Transmembrane protein 201 (Tmem201), Rattus norvegicus [D3ZBW3]

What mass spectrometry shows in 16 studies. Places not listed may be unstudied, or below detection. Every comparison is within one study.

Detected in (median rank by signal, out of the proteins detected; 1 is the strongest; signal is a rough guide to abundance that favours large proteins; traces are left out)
- cerebellum molecular layer  #1800 of 5100 (1 study)
- glomerulus  #2300 of 6200 (1 study)
- atrial cardiomyocytes  #2200 of 4400 (1 study)
- heart  #2800 of 6500 (2 studies, 2600 to 3000)
- brain  #2900 of 6100 (2 studies, 2100 to 3700)
- kidney tubules  #3000 of 5900 (1 study)
- right ventricle  #3000 of 5300 (1 study)
- right atrium  #3100 of 5700 (1 study)
- left atrium  #3100 of 5600 (1 study)
- R28 cells  #2800 of 4200 (1 study)
- left ventricle  #3200 of 5400 (1 study)
- primitive heart tube  #3800 of 7100 (1 study)
- INS-1E cells  #4700 of 10000 (1 study)
- neurointermediate lobe of pituitary  #4100 of 7000 (1 study)
- heart primordium  #4400 of 7200 (1 study)
- hippocampus  #4700 of 8000 (3 studies, 2900 to 5600)

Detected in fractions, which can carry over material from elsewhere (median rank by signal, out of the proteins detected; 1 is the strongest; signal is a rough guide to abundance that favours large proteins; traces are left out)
- INS-1E cells, nucleus  #1100 of 9300 (1 study)

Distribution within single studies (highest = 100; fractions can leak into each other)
- fractions of INS-1E cells: nucleus 100, whole 8, membranes 4

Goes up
- 3 days of differentiation vs undifferentiated myoblasts, in membrane-enriched fraction of rat L6 myoblast cell line differentiated into myotubes: 1.4x (n=3)
- 7-day myotubes vs undifferentiated myoblasts, in membrane-enriched fraction of rat L6 myoblast cell line differentiated into myotubes: 1.9x (n=3)

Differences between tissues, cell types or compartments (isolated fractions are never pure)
- membrane fraction vs total lysate, in Rattus norvegicus INS-1E cells: 2.4x lower (n=3)
- nucleus vs total lysate, in Rattus norvegicus INS-1E cells: 12x higher (n=3)